# C4B63_72g84 – Uncharacterized protein in Trypanosoma cruzi

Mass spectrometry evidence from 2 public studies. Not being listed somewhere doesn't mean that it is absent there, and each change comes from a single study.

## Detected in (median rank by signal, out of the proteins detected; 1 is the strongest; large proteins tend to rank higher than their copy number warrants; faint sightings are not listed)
• cultured cells (Trypanosoma cruzi with Rattus norvegicus) | rank 96 of 3100 (1 study)
• cultured cells | rank 850 of 3200 (1 study)
• trypomastigotes | rank 890 of 2300 (1 study)

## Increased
• Trypanosoma cruzi Sylvio X10 metacyclic trypomastigotes purified from culture vs Trypanosoma cruzi Sylvio X10 epimastigotes from axenic culture | metacyclic trypomastigotes vs epimastigotes | 6.9-fold (n=4)
• Trypanosoma cruzi Sylvio X10 amastigotes purified from infected H9-C2 cardiomyocyte cultures vs Trypanosoma cruzi Sylvio X10 epimastigotes from axenic culture | amastigotes vs epimastigotes | 6.2-fold (n=4)
• Trypanosoma cruzi Sylvio X10 cell culture-derived trypomastigotes from infected H9-C2 cardiomyocyte cultures vs Trypanosoma cruzi Sylvio X10 epimastigotes from axenic culture | cell-derived trypomastigotes vs epimastigotes | 3-fold (n=4)